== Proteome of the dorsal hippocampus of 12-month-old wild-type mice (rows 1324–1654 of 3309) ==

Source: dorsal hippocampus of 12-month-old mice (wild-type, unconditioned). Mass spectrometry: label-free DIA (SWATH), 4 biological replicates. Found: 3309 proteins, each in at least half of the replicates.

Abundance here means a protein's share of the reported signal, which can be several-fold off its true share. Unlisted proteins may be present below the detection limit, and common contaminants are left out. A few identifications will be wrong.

  Cacng8 Voltage-dependent calcium channel gamma-8 subunit  100 ppm
  Psmd1 26S proteasome non-ATPase regulatory subunit 1  100 ppm
  Psma3 Proteasome subunit alpha type-3  100 ppm
  Gng4 Guanine nucleotide-binding protein G(I)/G(S)/G(O) subunit gamma-4  100 ppm
  Rad23a UV excision repair protein RAD23 homolog A  100 ppm
  Plpbp Pyridoxal phosphate homeostasis protein  100 ppm
  Aco1 Cytoplasmic aconitate hydratase  99 ppm
  Naga Alpha-N-acetylgalactosaminidase  99 ppm
  Mpp2 MAGUK p55 subfamily member 2  99 ppm
  Pepd Xaa-Pro dipeptidase  99 ppm
  Tpd52l2 Tumor protein D54  99 ppm
  Sacm1l Phosphatidylinositol-3-phosphatase SAC1  99 ppm
  Ptk2 Focal adhesion kinase 1  99 ppm
  Ptpn11 Tyrosine-protein phosphatase non-receptor type 11  99 ppm
  Dbt Lipoamide acyltransferase component of branched-chain alpha-keto acid dehydrogenase complex, mitochondrial  99 ppm
  Elavl1 ELAV-like protein 1  99 ppm
  Tagln2 Transgelin-2  99 ppm
  Lasp1 LIM and SH3 domain protein 1  99 ppm
  Adcy9 Adenylate cyclase type 9  99 ppm
  Stx17 Syntaxin-17  99 ppm
  Rapgef2 Rap guanine nucleotide exchange factor 2  99 ppm
  Mtor Serine/threonine-protein kinase mTOR  98 ppm
  Necab2 N-terminal EF-hand calcium-binding protein 2  98 ppm
  Gnpda2 Glucosamine-6-phosphate deaminase 2  98 ppm
  Rap1gap Rap1 GTPase-activating protein 1  98 ppm
  Pin1 Peptidyl-prolyl cis-trans isomerase NIMA-interacting 1  98 ppm
  Pa2g4 Proliferation-associated protein 2G4  98 ppm
  Kcnc1 Voltage-gated potassium channel KCNC1  98 ppm
  Myo18a Unconventional myosin-XVIIIa  97 ppm
  Baiap2 BAR/IMD domain-containing adapter protein 2  97 ppm
  Tbc1d15 TBC1 domain family member 15  97 ppm
  Gipc1 PDZ domain-containing protein GIPC1  97 ppm
  Ndufa3 NADH dehydrogenase [ubiquinone] 1 alpha subcomplex subunit 3  97 ppm
  G3bp2 Ras GTPase-activating protein-binding protein 2  97 ppm
  Gk Glycerol kinase  97 ppm
  Fus RNA-binding protein FUS  96 ppm
  Psma5 Proteasome subunit alpha type-5  96 ppm
  Tagln Transgelin  96 ppm
  Dnal1 Dynein axonemal light chain 1  96 ppm
  Bcl2l13 Bcl-2-like protein 13  96 ppm
  Cadm4 Cell adhesion molecule 4  96 ppm
  Myl4 Myosin light chain 4  95 ppm
  H2bc26/H2bu2 Histone H2B type 3-B  95 ppm
  Ddx3x ATP-dependent RNA helicase DDX3X  95 ppm
  Pfdn6 Prefoldin subunit 6  95 ppm
  Eif4h Eukaryotic translation initiation factor 4H  95 ppm
  Dlg2 Discs large MAGUK scaffold protein 2  94 ppm
  Spock2 Testican-2  94 ppm
  Carhsp1 Calcium-regulated heat stable protein 1  94 ppm
  Map4 Microtubule-associated protein 4  94 ppm
  Fam177a1 Protein FAM177A1  94 ppm
  Timm13 Mitochondrial import inner membrane translocase subunit Tim13  94 ppm
  Bcas1 Breast carcinoma-amplified sequence 1 homolog  94 ppm
  Enpp5 Ectonucleotide pyrophosphatase/phosphodiesterase family member 5  94 ppm
  Prxl2b Prostamide/prostaglandin F synthase  94 ppm
  Cox7a2 Cytochrome c oxidase subunit 7A2, mitochondrial  94 ppm
  Ndufv3 NADH dehydrogenase [ubiquinone] flavoprotein 3, mitochondrial  93 ppm
  Mrpl10 Large ribosomal subunit protein uL10m  93 ppm
  Ppp2r2a Serine/threonine-protein phosphatase 2A 55 kDa regulatory subunit B alpha isoform  93 ppm
  Gnpda1 Glucosamine-6-phosphate deaminase 1  93 ppm
  Mogs Mannosyl-oligosaccharide glucosidase  93 ppm
  Hsd17b11 Estradiol 17-beta-dehydrogenase 11  93 ppm
  Sdhc Succinate dehydrogenase cytochrome b560 subunit, mitochondrial  93 ppm
  Cul4a Cullin-4A  93 ppm
  Ubl3 Ubiquitin-like protein 3  93 ppm
  Slc7a14 Solute carrier family 7 member 14  93 ppm
  Set Protein SET  92 ppm
  Armc10 Armadillo repeat-containing protein 10  92 ppm
  Mgst1 Microsomal glutathione S-transferase 1  92 ppm
  Isoc1 Isochorismatase domain-containing protein 1  92 ppm
  Acp1 Low molecular weight phosphotyrosine protein phosphatase  92 ppm
  Git1 ARF GTPase-activating protein GIT1  92 ppm
  Pick1 PRKCA-binding protein  92 ppm
  Picalm Phosphatidylinositol-binding clathrin assembly protein  92 ppm
  Rbm3 RNA-binding protein 3  92 ppm
  Gnl1 Guanine nucleotide-binding protein-like 1  92 ppm
  Them4 Acyl-coenzyme A thioesterase THEM4  91 ppm
  Acad9 Complex I assembly factor ACAD9, mitochondrial  91 ppm
  Snx24 Sorting nexin-24  91 ppm
  Rack1 Small ribosomal subunit protein RACK1  91 ppm
  Etf1 Eukaryotic peptide chain release factor subunit 1  91 ppm
  Adgrl3 Adhesion G protein-coupled receptor L3  91 ppm
  Tor1a Torsin-1A  91 ppm
  Hsbp1 Heat shock factor-binding protein 1  91 ppm
  Cttnbp2 Cortactin-binding protein 2  91 ppm
  Tubg1/Tubg2 Tubulin gamma-1 chain  91 ppm
  Brsk2 Serine/threonine-protein kinase BRSK2  91 ppm
  Pgbd5 PiggyBac transposable element-derived protein 5  91 ppm
  Farp1 FERM, ARHGEF and pleckstrin domain-containing protein 1  91 ppm
  Rps24 Small ribosomal subunit protein eS24  91 ppm
  Ric8a Chaperone Ric-8A  90 ppm
  Zfp532 Zinc finger protein 532  90 ppm
  Ddx3y/Ddx3x ATP-dependent RNA helicase DDX3Y  90 ppm
  Lrrc40 Leucine-rich repeat-containing protein 40  90 ppm
  Itm2c Integral membrane protein 2C  90 ppm
  Ogt UDP-N-acetylglucosamine--peptide N-acetylglucosaminyltransferase 110 kDa subunit  90 ppm
  Ube2o (E3-independent) E2 ubiquitin-conjugating enzyme UBE2O  90 ppm
  Cyria CYFIP-related Rac1 interactor A  90 ppm
  Wbp2 WW domain-binding protein 2  90 ppm
  C1qbp Complement component 1 Q subcomponent-binding protein, mitochondrial  90 ppm
  Pdhx Pyruvate dehydrogenase protein X component, mitochondrial  90 ppm
  Itfg1 T-cell immunomodulatory protein  90 ppm
  Ivd Isovaleryl-CoA dehydrogenase, mitochondrial  90 ppm
  Rpl12 Large ribosomal subunit protein uL11  89 ppm
  Neb Nebulin  89 ppm
  Rab3b Ras-related protein Rab-3B  89 ppm
  Sms Spermine synthase  89 ppm
  Sf3a3 Splicing factor 3A subunit 3  89 ppm
  S100a16 Protein S100-A16  89 ppm
  Dnm2 Dynamin-2  89 ppm
  Fkbp1a Peptidyl-prolyl cis-trans isomerase FKBP1A  89 ppm
  Rab5b Ras-related protein Rab-5B  89 ppm
  Timm29 Mitochondrial import inner membrane translocase subunit Tim29  89 ppm
  Rasgrf1 Ras-specific guanine nucleotide-releasing factor 1  88 ppm
  Vps33a Vacuolar protein sorting-associated protein 33A  88 ppm
  Sec61a1 Protein transport protein Sec61 subunit alpha isoform 1  88 ppm
  Srp72 Signal recognition particle subunit SRP72  88 ppm
  Rab21 Ras-related protein Rab-21  88 ppm
  Rps21 Small ribosomal subunit protein eS21  88 ppm
  Add3 Gamma-adducin  88 ppm
  Hyou1 Hypoxia up-regulated protein 1  88 ppm
  Lancl1 Glutathione S-transferase LANCL1  88 ppm
  Hid1 Protein HID1  88 ppm
  Gucy1b1 Guanylate cyclase soluble subunit beta-1  87 ppm
  Ptpn23 Tyrosine-protein phosphatase non-receptor type 23  87 ppm
  Ttc38 Tetratricopeptide repeat protein 38  87 ppm
  Nudcd3 NudC domain-containing protein 3  87 ppm
  Eif4b Eukaryotic translation initiation factor 4B  87 ppm
  Rcn2 Reticulocalbin-2  87 ppm
  Snd1 Staphylococcal nuclease domain-containing protein 1  87 ppm
  Sparcl1 SPARC-like protein 1  87 ppm
  Bsn Protein bassoon  87 ppm
  Sorbs2 Sorbin and SH3 domain-containing protein 2  87 ppm
  Cyfip1 Cytoplasmic FMR1-interacting protein 1  87 ppm
  Stoml2 Stomatin-like protein 2, mitochondrial  87 ppm
  Epha4 Ephrin type-A receptor 4  86 ppm
  Clasp1 CLIP-associating protein 1  86 ppm
  Oscp1 Protein OSCP1  86 ppm
  Serbp1 SERPINE1 mRNA-binding protein 1  86 ppm
  Cst3 Cystatin-C  86 ppm
  Abhd4 (Lyso)-N-acylphosphatidylethanolamine lipase  86 ppm
  Rbbp9 Serine hydrolase RBBP9  86 ppm
  Atad3a ATPase family AAA domain-containing protein 3A  86 ppm
  Lama2 Laminin subunit alpha-2  86 ppm
  Rdx Radixin  86 ppm
  Plppr2 Phospholipid phosphatase-related protein type 2  86 ppm
  Sez6l2 Seizure 6-like protein 2  85 ppm
  Psmd4 26S proteasome non-ATPase regulatory subunit 4  85 ppm
  Glg1 Golgi apparatus protein 1  85 ppm
  Brinp2 BMP/retinoic acid-inducible neural-specific protein 2  85 ppm
  Gatd1 Glutamine amidotransferase-like class 1 domain-containing protein 1  85 ppm
  Hexa Beta-hexosaminidase subunit alpha  85 ppm
  Timm10b Mitochondrial import inner membrane translocase subunit Tim10 B  84 ppm
  Rpl18a Large ribosomal subunit protein eL20  84 ppm
  Caskin1 Caskin-1  84 ppm
  Map7d2 MAP7 domain-containing protein 2  84 ppm
  Lpcat4 Lysophospholipid acyltransferase LPCAT4  84 ppm
  Katnal1 Katanin p60 ATPase-containing subunit A-like 1  84 ppm
  Ndufs7 NADH dehydrogenase [ubiquinone] iron-sulfur protein 7, mitochondrial  83 ppm
  Mlf2 Myeloid leukemia factor 2  83 ppm
  Tmem126a Transmembrane protein 126A  83 ppm
  Uso1 General vesicular transport factor p115  83 ppm
  Grk2 Beta-adrenergic receptor kinase 1  83 ppm
  Gid8 Glucose-induced degradation protein 8 homolog  83 ppm
  Vps51 Vacuolar protein sorting-associated protein 51 homolog  83 ppm
  Slc6a1 Sodium- and chloride-dependent GABA transporter 1  83 ppm
  Ppfia3 Liprin-alpha-3  83 ppm
  Alyref THO complex subunit 4  83 ppm
  Bphl Serine hydrolase BPHL  83 ppm
  Arl6ip1 ADP-ribosylation factor-like protein 6-interacting protein 1  83 ppm
  Adprh ADP-ribosylhydrolase ARH1  82 ppm
  Trim3 Tripartite motif-containing protein 3  82 ppm
  Psmd12 26S proteasome non-ATPase regulatory subunit 12  82 ppm
  Pacs2 Phosphofurin acidic cluster sorting protein 2  82 ppm
  Selenot Thioredoxin reductase-like selenoprotein T  82 ppm
  Gabbr1 Gamma-aminobutyric acid type B receptor subunit 1  82 ppm
  Washc2 WASH complex subunit 2  82 ppm
  Synpo Synaptopodin  82 ppm
  Phkb Phosphorylase b kinase regulatory subunit beta  82 ppm
  Atl3 Atlastin-3  82 ppm
  Pfdn5 Prefoldin subunit 5  82 ppm
  Gtf2i General transcription factor II-I  82 ppm
  Dclk1 Serine/threonine-protein kinase DCLK1  81 ppm
  Nbea Neurobeachin  81 ppm
  Paip1 Polyadenylate-binding protein-interacting protein 1  81 ppm
  Pgrmc1 Membrane-associated progesterone receptor component 1  81 ppm
  Ntmt1 N-terminal Xaa-Pro-Lys N-methyltransferase 1  81 ppm
  Hagh Hydroxyacylglutathione hydrolase, mitochondrial  81 ppm
  Tmem33 Transmembrane protein 33  81 ppm
  Chchd6 MICOS complex subunit Mic25  81 ppm
  Myl12b Myosin regulatory light chain 12B  81 ppm
  Ppp2r5a Serine/threonine-protein phosphatase 2A 56 kDa regulatory subunit alpha isoform  81 ppm
  Psmd14 26S proteasome non-ATPase regulatory subunit 14  81 ppm
  Eif4g1 Eukaryotic translation initiation factor 4 gamma 1  81 ppm
  Syn3 Synapsin-3  81 ppm
  Gpr158 Metabotropic glycine receptor  81 ppm
  Cops6 COP9 signalosome complex subunit 6  81 ppm
  Gmpr GMP reductase 1  81 ppm
  Ncbp1 Nuclear cap-binding protein subunit 1  81 ppm
  Bzw1 eIF5-mimic protein 2  81 ppm
  Snx1 Sorting nexin-1  80 ppm
  Sqor Sulfide:quinone oxidoreductase, mitochondrial  80 ppm
  Ftl1 Ferritin light chain 1  80 ppm
  Napepld N-acyl-phosphatidylethanolamine-hydrolyzing phospholipase D  80 ppm
  Marchf5 E3 ubiquitin-protein ligase MARCHF5  80 ppm
  Sv2a Synaptic vesicle glycoprotein 2A  80 ppm
  Pdia6 Protein disulfide-isomerase A6  80 ppm
  Adss1 Adenylosuccinate synthetase isozyme 1  80 ppm
  Slc4a8 Electroneutral sodium bicarbonate exchanger 1  80 ppm
  Snx2 Sorting nexin-2  80 ppm
  Usp15 Ubiquitin carboxyl-terminal hydrolase 15  80 ppm
  Ubxn1 UBX domain-containing protein 1  80 ppm
  L2hgdh L-2-hydroxyglutarate dehydrogenase, mitochondrial  80 ppm
  Slc22a17 Solute carrier family 22 member 17  80 ppm
  Fnta Protein farnesyltransferase/geranylgeranyltransferase type-1 subunit alpha  80 ppm
  Cluh Clustered mitochondria protein homolog  80 ppm
  Gar1 H/ACA ribonucleoprotein complex subunit 1  80 ppm
  Dhx9 ATP-dependent RNA helicase A  80 ppm
  Pcyox1 Prenylcysteine oxidase 1  80 ppm
  Mrpl47 Large ribosomal subunit protein uL29m  79 ppm
  Bpnt1 3'(2'),5'-bisphosphate nucleotidase 1  79 ppm
  Acsl3 Fatty acid CoA ligase Acsl3  79 ppm
  Slc25a46 Mitochondrial outer membrane protein SLC25A46  79 ppm
  Exoc8 Exocyst complex component 8  79 ppm
  Ddah1 N(G),N(G)-dimethylarginine dimethylaminohydrolase 1  79 ppm
  Igsf21 Immunoglobulin superfamily member 21  79 ppm
  Sbf1 Myotubularin-related protein 5  79 ppm
  Enpp2 Autotaxin  79 ppm
  QNG1 Queuosine 5'-phosphate N-glycosylase/hydrolase  79 ppm
  Ctnna3 Catenin alpha-3  79 ppm
  Vps26b Vacuolar protein sorting-associated protein 26B  79 ppm
  Chid1 Chitinase domain-containing protein 1  79 ppm
  Hemk2 Methyltransferase HEMK2  78 ppm
  Cat Catalase  78 ppm
  Plpp6 Polyisoprenoid diphosphate/phosphate phosphohydrolase PLPP6  78 ppm
  Bckdk Branched-chain alpha-ketoacid dehydrogenase kinase  78 ppm
  Prkag1 5'-AMP-activated protein kinase subunit gamma-1  78 ppm
  Myef2 Myelin expression factor 2  78 ppm
  Rpl26 Large ribosomal subunit protein uL24  78 ppm
  Rps28 Small ribosomal subunit protein eS28  78 ppm
  Shisa4 Protein shisa-4  78 ppm
  Selenof Selenoprotein F  78 ppm
  Niban2 Protein Niban 2  78 ppm
  Exoc2 Exocyst complex component 2  78 ppm
  Nudt3 Diphosphoinositol polyphosphate phosphohydrolase 1  78 ppm
  Lmna Prelamin-A/C  78 ppm
  Mtss2 Protein MTSS 2  78 ppm
  Hmgcl Hydroxymethylglutaryl-CoA lyase, mitochondrial  78 ppm
  Fam162a Protein FAM162A  78 ppm
  Htt Huntingtin  78 ppm
  Aldh1b1 Aldehyde dehydrogenase X, mitochondrial  77 ppm
  Fyn Tyrosine-protein kinase Fyn  77 ppm
  Macf1 Microtubule-actin cross-linking factor 1, isoforms 1/2/3/4  77 ppm
  Nucb1 Nucleobindin-1  77 ppm
  Slc1a2 Excitatory amino acid transporter 2  77 ppm
  Ints3 Integrator complex subunit 3  77 ppm
  Dnaja2 DnaJ homolog subfamily A member 2  77 ppm
  Por NADPH--cytochrome P450 reductase  77 ppm
  Vipas39 Spermatogenesis-defective protein 39 homolog  77 ppm
  Eps15l1 Epidermal growth factor receptor substrate 15-like 1  77 ppm
  Gnal Guanine nucleotide-binding protein G(olf) subunit alpha  77 ppm
  Snx30 Sorting nexin-30  77 ppm
  Npl N-acetylneuraminate lyase  77 ppm
  Cab39l Calcium-binding protein 39-like  77 ppm
  Ppp1r1b Protein phosphatase 1 regulatory subunit 1B  77 ppm
  Bloc1s2 Biogenesis of lysosome-related organelles complex 1 subunit 2  77 ppm
  Glrx5 Glutaredoxin-related protein 5, mitochondrial  77 ppm
  Acaa1a 3-ketoacyl-CoA thiolase A, peroxisomal  77 ppm
  Acadvl Very long-chain specific acyl-CoA dehydrogenase, mitochondrial  77 ppm
  Ephx1 Epoxide hydrolase 1  77 ppm
  Mtap S-methyl-5'-thioadenosine phosphorylase  77 ppm
  Ranbp1 Ran-specific GTPase-activating protein  76 ppm
  Cyp2j9 unspecific monooxygenase  76 ppm
  Tomm34 Mitochondrial import receptor subunit TOM34  76 ppm
  Emd Emerin  76 ppm
  Atpaf1 ATP synthase mitochondrial F1 complex assembly factor 1  76 ppm
  Cpne2 Copine-2  76 ppm
  Cmip C-Maf-inducing protein  76 ppm
  B3gat3 Galactosylgalactosylxylosylprotein 3-beta-glucuronosyltransferase 3  76 ppm
  Etfdh Electron transfer flavoprotein-ubiquinone oxidoreductase, mitochondrial  76 ppm
  Tjp2 Tight junction protein 2  76 ppm
  Ppp1r1a Protein phosphatase 1 regulatory subunit 1A  76 ppm
  Sez6l Seizure 6-like protein  76 ppm
  Eif3c Eukaryotic translation initiation factor 3 subunit C  76 ppm
  Cpne5 Copine-5  76 ppm
  Ppp6r3 Serine/threonine-protein phosphatase 6 regulatory subunit 3  76 ppm
  Msi2 RNA-binding protein Musashi homolog 2  75 ppm
  Ankrd29 Ankyrin repeat domain 29  75 ppm
  Dpm1 Dolichol-phosphate mannosyltransferase subunit 1  75 ppm
  Hook3 Protein Hook homolog 3  75 ppm
  Ndufa2 NADH dehydrogenase [ubiquinone] 1 alpha subcomplex subunit 2  75 ppm
  Coro1c Coronin-1C  75 ppm
  Adk Adenosine kinase  75 ppm
  Acadl Long-chain specific acyl-CoA dehydrogenase, mitochondrial  75 ppm
  Faah Fatty-acid amide hydrolase 1  75 ppm
  Hnrnpr Heterogeneous nuclear ribonucleoprotein Q  75 ppm
  Srpk2 SRSF protein kinase 2  75 ppm
  Pde2a cGMP-dependent 3',5'-cyclic phosphodiesterase  75 ppm
  Ckap4 Cytoskeleton-associated protein 4  75 ppm
  Rab5a Ras-related protein Rab-5A  75 ppm
  Arhgef2 Rho guanine nucleotide exchange factor 2  75 ppm
  Samm50 Sorting and assembly machinery component 50 homolog  75 ppm
  Gnb5 Guanine nucleotide-binding protein subunit beta-5  75 ppm
  Fech Ferrochelatase, mitochondrial  74 ppm
  Hpx Hemopexin  74 ppm
  Tmed9 Transmembrane emp24 domain-containing protein 9  74 ppm
  Cirbp Cold-inducible RNA-binding protein  74 ppm
  Hsd17b8 (3R)-3-hydroxyacyl-CoA dehydrogenase  74 ppm
  Ddhd2 Triacylglycerol hydrolase DDHD2  74 ppm
  Nrxn3 Neurexin-3  74 ppm
  Ahcy Adenosylhomocysteinase  74 ppm
  Comt Catechol O-methyltransferase  74 ppm
  Sh3bgrl3 SH3 domain-binding glutamic acid-rich-like protein 3  74 ppm
  Rps25 Small ribosomal subunit protein eS25  74 ppm
  Coro2b Coronin-2B  73 ppm
  Khdrbs1 KH domain-containing, RNA-binding, signal transduction-associated protein 1  73 ppm
  Twf2 Twinfilin-2  73 ppm
  Tbcb Tubulin-folding cofactor B  73 ppm
  Serpinh1 Serpin H1  73 ppm
  Pcnp PEST proteolytic signal-containing nuclear protein  73 ppm
  Trio Triple functional domain protein  73 ppm
  Lix1 Protein limb expression 1 homolog  73 ppm
  Rgs7bp Regulator of G-protein signaling 7-binding protein  73 ppm
  Bzw2 eIF5-mimic protein 1  73 ppm
  Rab22a Ras-related protein Rab-22A  73 ppm
  Kyat3 Kynurenine--oxoglutarate transaminase 3  73 ppm
  Pdk3 [Pyruvate dehydrogenase (acetyl-transferring)] kinase isozyme 3, mitochondrial  73 ppm
  Tmsb4x Thymosin beta-4  73 ppm
  Slc29a1 Equilibrative nucleoside transporter 1  73 ppm
  Mix23 Protein MIX23  73 ppm
  Timm44 Mitochondrial import inner membrane translocase subunit TIM44  73 ppm